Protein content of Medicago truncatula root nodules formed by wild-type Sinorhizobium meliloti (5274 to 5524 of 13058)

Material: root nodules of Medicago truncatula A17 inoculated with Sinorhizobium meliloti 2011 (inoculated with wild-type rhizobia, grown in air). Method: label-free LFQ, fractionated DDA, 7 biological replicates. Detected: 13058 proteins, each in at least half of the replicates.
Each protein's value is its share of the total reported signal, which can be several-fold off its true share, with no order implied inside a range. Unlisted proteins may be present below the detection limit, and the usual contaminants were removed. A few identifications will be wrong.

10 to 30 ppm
{"Gene or accession": 11406438, "Protein name": "Putative amidase", "Matched species": "Medicago truncatula"}
{"Gene or accession": 11406643, "Protein name": "Putative acetyltransferase A, auxiliary subunit", "Matched species": "Medicago truncatula"}
{"Gene or accession": 11406660, "Protein name": "Methyltransferase", "Matched species": "Medicago truncatula"}
{"Gene or accession": 11407577, "Protein name": "Like-COV protein", "Matched species": "Medicago truncatula"}
{"Gene or accession": 11407605, "Protein name": "Hydroxyproline-rich glycoprotein family protein", "Matched species": "Medicago truncatula"}
{"Gene or accession": 11408546, "Protein name": "Putative major facilitator superfamily", "Matched species": "Medicago truncatula"}
{"Gene or accession": 11408694, "Protein name": "AT-hook motif nuclear-localized protein", "Matched species": "Medicago truncatula"}
{"Gene or accession": 11409958, "Protein name": "Carboxypeptidase", "Matched species": "Medicago truncatula"}
{"Gene or accession": 11410090, "Protein name": "Putative soyasapogenol B glucuronide galactosyltransferase", "Matched species": "Medicago truncatula"}
{"Gene or accession": 11410577, "Protein name": "Receptor-like kinase", "Matched species": "Medicago truncatula"}
{"Gene or accession": 11410693, "Protein name": "DDRGK domain protein", "Matched species": "Medicago truncatula"}
{"Gene or accession": 11411139, "Protein name": "Peroxidase", "Matched species": "Medicago truncatula"}
{"Gene or accession": 11411229, "Protein name": "Class I glutamine amidotransferase superfamily protein", "Matched species": "Medicago truncatula"}
{"Gene or accession": 11411247, "Protein name": "BEL1-related homeotic protein", "Matched species": "Medicago truncatula"}
{"Gene or accession": 11411353, "Protein name": "Heat shock transcription factor A8", "Matched species": "Medicago truncatula"}
{"Gene or accession": 11411364, "Protein name": "Beta-galactosidase", "Matched species": "Medicago truncatula"}
{"Gene or accession": 11412102, "Protein name": "Putative folate receptor", "Matched species": "Medicago truncatula"}
{"Gene or accession": 11412670, "Protein name": "Glycoside hydrolase family 1 protein", "Matched species": "Medicago truncatula"}
{"Gene or accession": 11412798, "Protein name": "Transmembrane protein, putative", "Matched species": "Medicago truncatula"}
{"Gene or accession": 11412979, "Protein name": "3-ketoacyl-CoA synthase", "Matched species": "Medicago truncatula"}
{"Gene or accession": 11414358, "Protein name": "Putative transcription regulator IWS1 family", "Matched species": "Medicago truncatula"}
{"Gene or accession": 11414400, "Protein name": "Putative mRNA-decapping enzyme subunit 1, PH domain-containing protein", "Matched species": "Medicago truncatula"}
{"Gene or accession": 11416497, "Protein name": "Phosphoenolpyruvate carboxykinase", "Matched species": "Medicago truncatula"}
{"Gene or accession": 11417619, "Protein name": "Peroxisomal ABC transporter", "Matched species": "Medicago truncatula"}
{"Gene or accession": 11418263, "Protein name": "Kunitz type trypsin inhibitor / miraculin", "Matched species": "Medicago truncatula"}
{"Gene or accession": 11418356, "Protein name": "Histone deacetylation protein Rxt3", "Matched species": "Medicago truncatula"}
{"Gene or accession": 11418894, "Protein name": "Putative DNA-directed RNA polymerase", "Matched species": "Medicago truncatula"}
{"Gene or accession": 11418913, "Protein name": "DEAD-box ATP-dependent RNA helicase", "Matched species": "Medicago truncatula"}
{"Gene or accession": 11419447, "Protein name": "Putative transcription factor WRKY family", "Matched species": "Medicago truncatula"}
{"Gene or accession": 11419735, "Protein name": "Ornithine cyclodeaminase/mu-crystallin", "Matched species": "Medicago truncatula"}
{"Gene or accession": 11419794, "Protein name": "DNA polymerase V-like protein, putative", "Matched species": "Medicago truncatula"}
{"Gene or accession": 11420022, "Protein name": "CS domain protein", "Matched species": "Medicago truncatula"}
{"Gene or accession": 11420967, "Protein name": "Clavaminate synthase-like plant protein", "Matched species": "Medicago truncatula"}
{"Gene or accession": 11421212, "Protein name": "Triacylglycerol lipase, putative", "Matched species": "Medicago truncatula"}
{"Gene or accession": 11421454, "Protein name": "ATP-dependent zinc metalloprotease FTSH protein", "Matched species": "Medicago truncatula"}
{"Gene or accession": 11421686, "Protein name": "LRR receptor-like kinase family protein", "Matched species": "Medicago truncatula"}
{"Gene or accession": 11421760, "Protein name": "Glycoprotein family protein", "Matched species": "Medicago truncatula"}
{"Gene or accession": 11422523, "Protein name": "Peptidyl-prolyl cis-trans isomerase", "Matched species": "Medicago truncatula"}
{"Gene or accession": 11422592, "Protein name": "Wall-associated receptor kinase-like protein", "Matched species": "Medicago truncatula"}
{"Gene or accession": 11423180, "Protein name": "LATD/NIP", "Matched species": "Medicago truncatula"}
{"Gene or accession": 11423254, "Protein name": "Proteasome-associated ECM29-like protein", "Matched species": "Medicago truncatula"}
{"Gene or accession": 11423954, "Protein name": "GroES chaperonin", "Matched species": "Medicago truncatula"}
{"Gene or accession": 11424022, "Protein name": "Nodule-specific Glycine Rich Peptide", "Matched species": "Medicago truncatula"}
{"Gene or accession": 11425141, "Protein name": "U3 small nucleolar RNA-associated-like protein", "Matched species": "Medicago truncatula"}
{"Gene or accession": 11425570, "Protein name": "Chromophore lyase CpcT/CpeT", "Matched species": "Medicago truncatula"}
{"Gene or accession": 11425847, "Protein name": "Putative transcription factor C2H2 family", "Matched species": "Medicago truncatula"}
{"Gene or accession": 11426741, "Protein name": "Putative transcription factor WD40-like family", "Matched species": "Medicago truncatula"}
{"Gene or accession": 11427062, "Protein name": "Alpha-mannosidase", "Matched species": "Medicago truncatula"}
{"Gene or accession": 11427442, "Protein name": "Thioredoxin", "Matched species": "Medicago truncatula"}
{"Gene or accession": 11429659, "Protein name": "Chaperone DnaJ-domain protein", "Matched species": "Medicago truncatula"}
{"Gene or accession": 11429819, "Protein name": "Alpha/beta hydrolase fold protein", "Matched species": "Medicago truncatula"}
{"Gene or accession": 11429844, "Protein name": "U2 snRNP auxiliary factor large subunit", "Matched species": "Medicago truncatula"}
{"Gene or accession": 11430531, "Protein name": "COP1-interacting-like protein", "Matched species": "Medicago truncatula"}
{"Gene or accession": 11431121, "Protein name": "Paf1 complex component", "Matched species": "Medicago truncatula"}
{"Gene or accession": 11431994, "Protein name": "Glycoside hydrolase family 5 protein", "Matched species": "Medicago truncatula"}
{"Gene or accession": 11432014, "Protein name": "Hydroxyproline-rich glycoprotein family protein", "Matched species": "Medicago truncatula"}
{"Gene or accession": 11432035, "Protein name": "DEAD-box ATP-dependent RNA helicase-like protein", "Matched species": "Medicago truncatula"}
{"Gene or accession": 11432846, "Protein name": "Eukaryotic translation initiation factor 3 subunit C", "Matched species": "Medicago truncatula"}
{"Gene or accession": 11433686, "Protein name": "Putative leucine-rich repeat domain, L domain-containing protein", "Matched species": "Medicago truncatula"}
{"Gene or accession": 11433701, "Protein name": "DUF1296 family protein", "Matched species": "Medicago truncatula"}
{"Gene or accession": 11433764, "Protein name": "AP-3 complex subunit beta", "Matched species": "Medicago truncatula"}
{"Gene or accession": 11435568, "Protein name": "LRR receptor-like kinase", "Matched species": "Medicago truncatula"}
{"Gene or accession": 11435654, "Protein name": "Putative ribonuclease III", "Matched species": "Medicago truncatula"}
{"Gene or accession": 11435767, "Protein name": "Evolutionarily carboxy-terminal region protein", "Matched species": "Medicago truncatula"}
{"Gene or accession": 11435913, "Protein name": "Amino acid/polyamine transporter I", "Matched species": "Medicago truncatula"}
{"Gene or accession": 11436977, "Protein name": "Organellar single-stranded DNA-binding protein", "Matched species": "Medicago truncatula"}
{"Gene or accession": 11439570, "Protein name": "Pyrophosphate--fructose 6-phosphate 1-phosphotransferase subunit beta", "Matched species": "Medicago truncatula"}
{"Gene or accession": 11440716, "Protein name": "DNA-directed RNA polymerase subunit beta", "Matched species": "Medicago truncatula"}
{"Gene or accession": 11441312, "Protein name": "LA-related protein 6 LA RNA-binding domain protein, putative", "Matched species": "Medicago truncatula"}
{"Gene or accession": 11441531, "Protein name": "3-hydroxy-3-methylglutaryl coenzyme A reductase", "Matched species": "Medicago truncatula"}
{"Gene or accession": 11441662, "Protein name": "PPP4R2 protein", "Matched species": "Medicago truncatula"}
{"Gene or accession": 11441666, "Protein name": "Cellulose synthase-like protein", "Matched species": "Medicago truncatula"}
{"Gene or accession": 11444621, "Protein name": "NAD(P)H dehydrogenase B2", "Matched species": "Medicago truncatula"}
{"Gene or accession": 11444700, "Protein name": "Phospholipase A1", "Matched species": "Medicago truncatula"}
{"Gene or accession": 11444998, "Protein name": "ABC transporter B family protein", "Matched species": "Medicago truncatula"}
{"Gene or accession": 11446074, "Protein name": "Transmembrane protein, putative", "Matched species": "Medicago truncatula"}
{"Gene or accession": 25480072, "Protein name": "Ribosomal protein", "Matched species": "Medicago truncatula"}
{"Gene or accession": 25480092, "Protein name": "Narbonin-like 2S protein", "Matched species": "Medicago truncatula"}
{"Gene or accession": 25480982, "Protein name": "Putative nucleoid-associated protein YbaB/EbfC family", "Matched species": "Medicago truncatula"}
{"Gene or accession": 25482148, "Protein name": "Putative major facilitator, sugar transporter, major facilitator superfamily", "Matched species": "Medicago truncatula"}
{"Gene or accession": 25483211, "Protein name": "DUF155 family protein", "Matched species": "Medicago truncatula"}
{"Gene or accession": 25483260, "Protein name": "Exocyst complex component", "Matched species": "Medicago truncatula"}
{"Gene or accession": 25483510, "Protein name": "Emsy amine-terminus (ENT)/plant tudor-like domain protein", "Matched species": "Medicago truncatula"}
{"Gene or accession": 25483741, "Protein name": "BEL1-related homeotic protein", "Matched species": "Medicago truncatula"}
{"Gene or accession": 25484248, "Protein name": "Methyltransferase", "Matched species": "Medicago truncatula"}
{"Gene or accession": 25484486, "Protein name": "AT-hook motif nuclear-localized protein", "Matched species": "Medicago truncatula"}
{"Gene or accession": 25484677, "Protein name": "Viral A-type inclusion protein, putative", "Matched species": "Medicago truncatula"}
{"Gene or accession": 25485415, "Protein name": "Reticulon-like protein", "Matched species": "Medicago truncatula"}
{"Gene or accession": 25486214, "Protein name": "Pyridoxal phosphate homeostasis protein", "Matched species": "Medicago truncatula"}
{"Gene or accession": 25486332, "Protein name": "50S ribosomal protein L7/L12", "Matched species": "Medicago truncatula"}
{"Gene or accession": 25487772, "Protein name": "Pmr5/Cas1p GDSL/SGNH-like acyl-esterase family protein", "Matched species": "Medicago truncatula"}
{"Gene or accession": 25488674, "Protein name": "Pre-mRNA-splicing factor ATP-dependent RNA helicase", "Matched species": "Medicago truncatula"}
{"Gene or accession": 25489419, "Protein name": "Pollen Ole e I family allergen", "Matched species": "Medicago truncatula"}
{"Gene or accession": 25489643, "Protein name": "Endoplasmic reticulum vesicle transporter", "Matched species": "Medicago truncatula"}
{"Gene or accession": 25490284, "Protein name": "Enoyl-CoA hydratase 2, peroxisomal protein", "Matched species": "Medicago truncatula"}
{"Gene or accession": 25490496, "Protein name": "ABC transporter A family protein", "Matched species": "Medicago truncatula"}
{"Gene or accession": 25493249, "Protein name": "Eukaryotic translation initiation factor-like protein", "Matched species": "Medicago truncatula"}
{"Gene or accession": 25493281, "Protein name": "Hyccin protein", "Matched species": "Medicago truncatula"}
{"Gene or accession": 25493591, "Protein name": "Glutamate dehydrogenase", "Matched species": "Medicago truncatula"}
{"Gene or accession": 25493972, "Protein name": "Pleckstrin-like (PH) and lipid-binding START domain protein", "Matched species": "Medicago truncatula"}
{"Gene or accession": 25494028, "Protein name": "Alpha/beta-hydrolase superfamily protein", "Matched species": "Medicago truncatula"}
{"Gene or accession": 25494109, "Protein name": "COBRA-like protein 7", "Matched species": "Medicago truncatula"}
{"Gene or accession": 25494370, "Protein name": "Putative Tudor domain-containing protein", "Matched species": "Medicago truncatula"}
{"Gene or accession": 25495191, "Protein name": "Clasp amino-terminal protein", "Matched species": "Medicago truncatula"}
{"Gene or accession": 25495905, "Protein name": "Long chain base biosynthesis 2a-like protein", "Matched species": "Medicago truncatula"}
{"Gene or accession": 25495909, "Protein name": "S-acyltransferase", "Matched species": "Medicago truncatula"}
{"Gene or accession": 25497596, "Protein name": "COBRA-like protein", "Matched species": "Medicago truncatula"}
{"Gene or accession": 25497859, "Protein name": "Uridine kinase", "Matched species": "Medicago truncatula"}
{"Gene or accession": 25497928, "Protein name": "Putative thioredoxin-like ferredoxin", "Matched species": "Medicago truncatula"}
{"Gene or accession": 25498066, "Protein name": "Putative FMN-binding split barrel, cellular repressor of E1A-stimulated protein (CREG)", "Matched species": "Medicago truncatula"}
{"Gene or accession": 25498259, "Protein name": "Endoplasmic reticulum transmembrane protein", "Matched species": "Medicago truncatula"}
{"Gene or accession": 25498768, "Protein name": "Nucleotide-binding protein", "Matched species": "Medicago truncatula"}
{"Gene or accession": 25498917, "Protein name": "Sister chromatid cohesion 1 protein", "Matched species": "Medicago truncatula"}
{"Gene or accession": 25500042, "Protein name": "Small ribosomal subunit protein mS23", "Matched species": "Medicago truncatula"}
{"Gene or accession": 25500393, "Protein name": "Putative ubiquitin-conjugating enzyme/RWD", "Matched species": "Medicago truncatula"}
{"Gene or accession": 25500537, "Protein name": "Plant/MDC16-11 protein", "Matched species": "Medicago truncatula"}
{"Gene or accession": 25500561, "Protein name": "Exocyst subunit Exo70 family protein", "Matched species": "Medicago truncatula"}
{"Gene or accession": 25500921, "Protein name": "GDSL-like lipase/acylhydrolase", "Matched species": "Medicago truncatula"}
{"Gene or accession": 25501908, "Protein name": "Putative ubiquitinyl hydrolase 1", "Matched species": "Medicago truncatula"}
{"Gene or accession": "A0A072TMM9", "Protein name": "Nucleotidyltransferase", "Matched species": "Medicago truncatula"}
{"Gene or accession": "A0A072TMW6", "Protein name": "GPI transamidase component Gpi16 subunit-like protein", "Matched species": "Medicago truncatula"}
{"Gene or accession": "A0A072TV61", "Protein name": "Putative transcription factor WD40-like family", "Matched species": "Medicago truncatula"}
{"Gene or accession": "A0A072TVJ2", "Protein name": "Putative microbial collagenase", "Matched species": "Medicago truncatula"}
{"Gene or accession": "A0A072U2X1", "Protein name": "Cactus-binding carboxy-terminal, cactin protein", "Matched species": "Medicago truncatula"}
{"Gene or accession": "A0A072U742", "Protein name": "Senescence-associated protein", "Matched species": "Medicago truncatula"}
{"Gene or accession": "A0A072UFZ6", "Protein name": "Hsp20/alpha crystallin family protein", "Matched species": "Medicago truncatula"}
{"Gene or accession": "A0A072UNG4", "Protein name": "Calcium-binding EF-hand protein", "Matched species": "Medicago truncatula"}
{"Gene or accession": "A0A072VDB4", "Protein name": "Putative aminoacyltransferase, E1 ubiquitin-activating enzyme", "Matched species": "Medicago truncatula"}
{"Gene or accession": "A0A072VDW2", "Protein name": "Core-2/I-branching enzyme", "Matched species": "Medicago truncatula"}
{"Gene or accession": "A0A072VJG2", "Protein name": "Suppressor of auxin resistance 1 protein", "Matched species": "Medicago truncatula"}
{"Gene or accession": "A0A072VKY7", "Protein name": "Putative transcription factor C2H2 family", "Matched species": "Medicago truncatula"}
{"Gene or accession": "A0A072VLS6", "Protein name": "Eukaryotic aspartyl protease family protein", "Matched species": "Medicago truncatula"}
{"Gene or accession": "A0A072VPF5", "Protein name": "Alpha/beta fold hydrolase", "Matched species": "Medicago truncatula"}
{"Gene or accession": "A0A072VR08", "Protein name": "Kynurenine formamidase-like protein", "Matched species": "Medicago truncatula"}
{"Gene or accession": "A0A072VRP6", "Protein name": "Calcium-binding EF hand-like protein", "Matched species": "Medicago truncatula"}
{"Gene or accession": "A0A072VS52", "Protein name": "Alpha/beta fold hydrolase", "Matched species": "Medicago truncatula"}
{"Gene or accession": "A2Q336", "Protein name": "Peptidase S1 and S6, chymotrypsin/Hap", "Matched species": "Medicago truncatula"}
{"Gene or accession": "aroE1", "Protein name": "putative shikimate 5-dehydrogenase", "Matched species": "Sinorhizobium meliloti"}
{"Gene or accession": "aroE2", "Protein name": "Putative shikimate 5-dehydrogenase", "Matched species": "Sinorhizobium meliloti"}
{"Gene or accession": "B7FLD4", "Protein name": "Putative nucleotidyltransferase", "Matched species": "Medicago truncatula"}
{"Gene or accession": "B7FMU5", "Protein name": "Peptidyl-prolyl cis-trans isomerase", "Matched species": "Medicago truncatula"}
{"Gene or accession": "CCR2", "Protein name": "Cinnamoyl-CoA reductase 2", "Matched species": "Medicago truncatula"}
{"Gene or accession": "cobJ", "Protein name": "putative precorrin-3B C17-methyltransferase", "Matched species": "Sinorhizobium meliloti"}
{"Gene or accession": "cobM", "Protein name": "putative precorrin-4 C11-methyltransferase", "Matched species": "Sinorhizobium meliloti"}
{"Gene or accession": "cobQ", "Protein name": "putative cobyric acid synthase", "Matched species": "Sinorhizobium meliloti"}
{"Gene or accession": "dapE", "Protein name": "putative succinyl-diaminopimelate desuccinylase", "Matched species": "Sinorhizobium meliloti"}
{"Gene or accession": "exbB", "Protein name": "putative biopolymer transport transmembrane protein", "Matched species": "Sinorhizobium meliloti"}
{"Gene or accession": "folA", "Protein name": "putative dihydrofolate reductase", "Matched species": "Sinorhizobium meliloti"}
{"Gene or accession": "ftsE", "Protein name": "putative cell division ATP-binding protein", "Matched species": "Sinorhizobium meliloti"}
{"Gene or accession": "G7I2M7", "Protein name": "RRP12-like protein", "Matched species": "Medicago truncatula"}
{"Gene or accession": "G7IGJ1", "Protein name": "Cation-chloride cotransporter", "Matched species": "Medicago truncatula"}
{"Gene or accession": "G7IGQ0", "Protein name": "Putative Rhodanese-like domain-containing protein", "Matched species": "Medicago truncatula"}
{"Gene or accession": "G7ITE2", "Protein name": "Folate gamma-glutamyl hydrolase", "Matched species": "Medicago truncatula"}
{"Gene or accession": "G7IUH7", "Protein name": "Beta-galactosidase", "Matched species": "Medicago truncatula"}
{"Gene or accession": "G7J3W3", "Protein name": "Putative molybdenum cofactor sulfurtransferase", "Matched species": "Medicago truncatula"}
{"Gene or accession": "G7J9I9", "Protein name": "Acyl-CoA N-acyltransferase domain protein", "Matched species": "Medicago truncatula"}
{"Gene or accession": "G7JHL9", "Protein name": "LRR receptor-like kinase", "Matched species": "Medicago truncatula"}
{"Gene or accession": "G7JNK9", "Protein name": "Putative sas10 domain-containing protein", "Matched species": "Medicago truncatula"}
{"Gene or accession": "G7JS67", "Protein name": "3-oxoacyl-(Acyl carrier) synthase II", "Matched species": "Medicago truncatula"}
{"Gene or accession": "G7JTZ6", "Protein name": "S-acyltransferase", "Matched species": "Medicago truncatula"}
{"Gene or accession": "G7K0S5", "Protein name": "Nucleotidyltransferase", "Matched species": "Medicago truncatula"}
{"Gene or accession": "G7K0T0", "Protein name": "Trafficking protein particle complex subunit", "Matched species": "Medicago truncatula"}
{"Gene or accession": "G7K2Y5", "Protein name": "Putative transferase", "Matched species": "Medicago truncatula"}
{"Gene or accession": "G7K6H0", "Protein name": "Putative transcription factor C2H2 family", "Matched species": "Medicago truncatula"}
{"Gene or accession": "G7K853", "Protein name": "Pleckstrin-like (PH) and lipid-binding START domain protein", "Matched species": "Medicago truncatula"}
{"Gene or accession": "G7KBR1", "Protein name": "RNA recognition motif", "Matched species": "Medicago truncatula"}
{"Gene or accession": "G7KNY7", "Protein name": "Cyclic nucleotide-binding domain protein", "Matched species": "Medicago truncatula"}
{"Gene or accession": "G7L0M1", "Protein name": "Pescadillo homolog", "Matched species": "Medicago truncatula"}
{"Gene or accession": "G7L1R0", "Protein name": "Interactor of constitutive active ROPs-like protein", "Matched species": "Medicago truncatula"}
{"Gene or accession": "G7LAI8", "Protein name": "Putative aminoacyltransferase, E1 ubiquitin-activating enzyme", "Matched species": "Medicago truncatula"}
{"Gene or accession": "G7LAL0", "Protein name": "Vacuolar 14 Fab1-binding region protein", "Matched species": "Medicago truncatula"}
{"Gene or accession": "G7LAX7", "Protein name": "Transmembrane protein", "Matched species": "Medicago truncatula"}
{"Gene or accession": "G7LBQ1", "Protein name": "ATP-dependent helicase BRM", "Matched species": "Medicago truncatula"}
{"Gene or accession": "glnE", "Protein name": "Putative glutamate-ammonia-ligase adenylyltransferase", "Matched species": "Sinorhizobium meliloti"}
{"Gene or accession": "gltD", "Protein name": "putative glutamate synthase small chain", "Matched species": "Sinorhizobium meliloti"}
{"Gene or accession": "hemE", "Protein name": "putative uroporphyrinogen decarboxylase", "Matched species": "Sinorhizobium meliloti"}
{"Gene or accession": "htn1", "Protein name": "Putative major facilitator, sugar transporter, major facilitator superfamily", "Matched species": "Medicago truncatula"}
{"Gene or accession": "I3SIK3", "Protein name": "Kynurenine formamidase-like protein", "Matched species": "Medicago truncatula"}
{"Gene or accession": "ID:35916271", "Protein name": "hypothetical protein", "Matched species": "Sinorhizobium meliloti"}
{"Gene or accession": "ID:35919207", "Protein name": "hypothetical protein", "Matched species": "Sinorhizobium meliloti"}
{"Gene or accession": "ID:35921607", "Protein name": "hypothetical protein", "Matched species": "Sinorhizobium meliloti"}
{"Gene or accession": "ID:35935165", "Protein name": "Putative erythritol ABC transporter,periplasmic solute-binding protein", "Matched species": "Sinorhizobium meliloti"}
{"Gene or accession": "ID:35936675", "Protein name": "Putative two-component sensor histidine kinase", "Matched species": "Sinorhizobium meliloti"}
{"Gene or accession": "ID:35936685", "Protein name": "hypothetical protein", "Matched species": "Sinorhizobium meliloti"}
{"Gene or accession": "ID:35937456", "Protein name": "hypothetical protein", "Matched species": "Sinorhizobium meliloti"}
{"Gene or accession": "ID:35937500", "Protein name": "ABC transporter,periplasmic solute-binding protein,likely transports mannose,L-lyxose,glucose and sorbose", "Matched species": "Sinorhizobium meliloti"}
{"Gene or accession": "ID:35938050", "Protein name": "3-hydroxyisobutyrate dehydrogenase", "Matched species": "Sinorhizobium meliloti"}
{"Gene or accession": "ID:35938052", "Protein name": "hypothetical protein", "Matched species": "Sinorhizobium meliloti"}
{"Gene or accession": "ID:35938310", "Protein name": "Hypothetical protein", "Matched species": "Sinorhizobium meliloti"}
{"Gene or accession": "ID:35965665", "Protein name": "hypothetical protein", "Matched species": "Sinorhizobium meliloti"}
{"Gene or accession": "ID:35965667", "Protein name": "hypothetical protein", "Matched species": "Sinorhizobium meliloti"}
{"Gene or accession": "ID:35965743", "Protein name": "hypothetical protein", "Matched species": "Sinorhizobium meliloti"}
{"Gene or accession": "ID:35965771", "Protein name": "hypothetical protein", "Matched species": "Sinorhizobium meliloti"}
{"Gene or accession": "ID:35966348", "Protein name": "Hypothetical protein, regucalcin-like protein", "Matched species": "Sinorhizobium meliloti"}
{"Gene or accession": "ID:35966682", "Protein name": "hypothetical protein", "Matched species": "Sinorhizobium meliloti"}
{"Gene or accession": "ID:35966759", "Protein name": "Hypothetical protein", "Matched species": "Sinorhizobium meliloti"}
{"Gene or accession": "ID:35967085", "Protein name": "Putative ATP synthase complex assembly protein", "Matched species": "Sinorhizobium meliloti"}
{"Gene or accession": "ID:35967130", "Protein name": "hypothetical protein", "Matched species": "Sinorhizobium meliloti"}
{"Gene or accession": "ID:35967205", "Protein name": "Hypothetical protein", "Matched species": "Sinorhizobium meliloti"}
{"Gene or accession": "ID:35967261", "Protein name": "Putative Beta-hexosaminidase", "Matched species": "Sinorhizobium meliloti"}
{"Gene or accession": "ID:35967460", "Protein name": "hypothetical protein", "Matched species": "Sinorhizobium meliloti"}
{"Gene or accession": "ID:35967758", "Protein name": "putative transmembrane protein", "Matched species": "Sinorhizobium meliloti"}
{"Gene or accession": "ID:35967990", "Protein name": "Putative cold shock protein", "Matched species": "Sinorhizobium meliloti"}
{"Gene or accession": "ID:35968128", "Protein name": "putative transmembrane protein", "Matched species": "Sinorhizobium meliloti"}
{"Gene or accession": "ID:35968176", "Protein name": "putative transcriptional regulator", "Matched species": "Sinorhizobium meliloti"}
{"Gene or accession": "ID:35968538", "Protein name": "Oxidoreductase", "Matched species": "Sinorhizobium meliloti"}
{"Gene or accession": "ID:35968879", "Protein name": "Hypothetical protein", "Matched species": "Sinorhizobium meliloti"}
{"Gene or accession": "ID:35968908", "Protein name": "Hypothetical protein", "Matched species": "Sinorhizobium meliloti"}
{"Gene or accession": "ID:35969013", "Protein name": "hypothetical protein", "Matched species": "Sinorhizobium meliloti"}
{"Gene or accession": "ID:35973118", "Protein name": "Transcription regulator GntR family", "Matched species": "Sinorhizobium meliloti"}
{"Gene or accession": "ilvB1", "Protein name": "Putative acetolactate synthase isozyme I large subunit", "Matched species": "Sinorhizobium meliloti"}
{"Gene or accession": "lldD1", "Protein name": "Putative L-lactate dehydrogenase (cytochrome) protein", "Matched species": "Sinorhizobium meliloti"}
{"Gene or accession": "lpsC", "Protein name": "Lipopolysaccharide core biosynthesis glycosyl transferase", "Matched species": "Sinorhizobium meliloti"}
{"Gene or accession": "MTR_0004s0480", "Protein name": "LUC7 amino-terminal protein", "Matched species": "Medicago truncatula"}
{"Gene or accession": "MTR_0054s0190", "Protein name": "Nodule Cysteine-Rich (NCR) secreted peptide", "Matched species": "Medicago truncatula"}
{"Gene or accession": "MTR_1g066940", "Protein name": "E3 ubiquitin-protein ligase", "Matched species": "Medicago truncatula"}
{"Gene or accession": "MTR_1g086340", "Protein name": "Polyketide cyclase/dehydrase and lipid transporter", "Matched species": "Medicago truncatula"}
{"Gene or accession": "MTR_1g117060", "Protein name": "Receptor Serine/Threonine kinase", "Matched species": "Medicago truncatula"}
{"Gene or accession": "MTR_2g007000", "Protein name": "DEAD-box RNA helicase family protein", "Matched species": "Medicago truncatula"}
{"Gene or accession": "MTR_2g020970", "Protein name": "Phosphatase 2C family protein", "Matched species": "Medicago truncatula"}
{"Gene or accession": "MTR_3g006650", "Protein name": "Nodule Cysteine-Rich (NCR) secreted peptide", "Matched species": "Medicago truncatula"}
{"Gene or accession": "MTR_3g014090", "Protein name": "E3 ubiquitin-protein ligase KEG", "Matched species": "Medicago truncatula"}
{"Gene or accession": "MTR_3g072210", "Protein name": "Peroxidase family protein", "Matched species": "Medicago truncatula"}
{"Gene or accession": "MTR_3g072680", "Protein name": "Aspartate aminotransferase family protein", "Matched species": "Medicago truncatula"}
{"Gene or accession": "MTR_3g084830", "Protein name": "Phytoene dehydrogenase/chromoplastic protein", "Matched species": "Medicago truncatula"}
{"Gene or accession": "MTR_4g007820", "Protein name": "Double-stranded RNA-binding motif protein", "Matched species": "Medicago truncatula"}
{"Gene or accession": "MTR_4g083440", "Protein name": "Ser/thr-rich protein T10 in DGCR region-like protein", "Matched species": "Medicago truncatula"}
{"Gene or accession": "MTR_4g123110", "Protein name": "Calcium-dependent lipid-binding-like protein", "Matched species": "Medicago truncatula"}
{"Gene or accession": "MTR_4g134910", "Protein name": "Cysteine sulfinate desulfinase/cysteine desulfurase and-related enzyme, putative", "Matched species": "Medicago truncatula"}
{"Gene or accession": "MTR_5g008900", "Protein name": "Putative transcription factor C3H family", "Matched species": "Medicago truncatula"}
{"Gene or accession": "MTR_5g062510", "Protein name": "Nodule Cysteine-Rich (NCR) secreted peptide", "Matched species": "Medicago truncatula"}
{"Gene or accession": "MTR_5g088200", "Protein name": "LA-related protein 2 LA RNA-binding domain protein", "Matched species": "Medicago truncatula"}
{"Gene or accession": "MTR_6g028090", "Protein name": "Beta-D-glucoside glucohydrolase", "Matched species": "Medicago truncatula"}
{"Gene or accession": "MTR_8g032590", "Protein name": "Putative nucleotide-binding alpha-beta plait domain-containing protein", "Matched species": "Medicago truncatula"}
{"Gene or accession": "MTR_8g061880", "Protein name": "Actin cross-linking protein", "Matched species": "Medicago truncatula"}
{"Gene or accession": "MTR_8g088740", "Protein name": "Serine/Threonine kinase family protein", "Matched species": "Medicago truncatula"}
{"Gene or accession": "MTR_8g469540", "Protein name": "AMP deaminase", "Matched species": "Medicago truncatula"}
{"Gene or accession": "mttB2", "Protein name": "putative trimethylamine methyltransferase", "Matched species": "Sinorhizobium meliloti"}
{"Gene or accession": "mutS", "Protein name": "putative DNA mismatch repair protein", "Matched species": "Sinorhizobium meliloti"}
{"Gene or accession": "nex18", "Protein name": "Nex18 Symbiotically induced conserved protein", "Matched species": "Sinorhizobium meliloti"}
{"Gene or accession": "nosZ", "Protein name": "NosZ nitrous oxide reductase", "Matched species": "Sinorhizobium meliloti"}
{"Gene or accession": "pckA", "Protein name": "Phosphoenolpyruvate carboxykinase", "Matched species": "Sinorhizobium meliloti"}
{"Gene or accession": "pdxJ", "Protein name": "putative pyridoxal phosphate biosynthetic protein", "Matched species": "Sinorhizobium meliloti"}
{"Gene or accession": "pglcat1", "Protein name": "Glycosyltransferases", "Matched species": "Medicago truncatula"}
{"Gene or accession": "rbsK", "Protein name": "putative ribokinase", "Matched species": "Sinorhizobium meliloti"}
{"Gene or accession": "repA1", "Protein name": "putative replication protein A", "Matched species": "Sinorhizobium meliloti"}
{"Gene or accession": "rnr", "Protein name": "Putative exoribonuclease II", "Matched species": "Sinorhizobium meliloti"}
{"Gene or accession": "smoE", "Protein name": "Putative C6 polyol ABC transporter,periplasmic solute-binding component", "Matched species": "Sinorhizobium meliloti"}
{"Gene or accession": "tatB", "Protein name": "Sec-independent translocase transmembrane protein", "Matched species": "Sinorhizobium meliloti"}
{"Gene or accession": "thiE", "Protein name": "Putative thiamine-phosphate pyrophosphorylase", "Matched species": "Sinorhizobium meliloti"}
{"Gene or accession": "thyA", "Protein name": "putative thymidylate synthase", "Matched species": "Sinorhizobium meliloti"}